TGGT1_246550 (aspartyl protease ASP3) in Toxoplasma gondii

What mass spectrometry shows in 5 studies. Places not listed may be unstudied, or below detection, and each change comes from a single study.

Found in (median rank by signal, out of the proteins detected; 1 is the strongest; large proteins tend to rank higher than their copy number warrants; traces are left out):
- tachyzoites; no. 1300 of 4400 (3 studies, 1000 to 1300)
- cultured cells; no. 1000 of 2600 (1 study)

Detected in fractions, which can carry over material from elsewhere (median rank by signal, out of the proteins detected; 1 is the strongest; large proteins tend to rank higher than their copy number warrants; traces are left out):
- tachyzoites, cytoskeleton; no. 200 of 980 (1 study)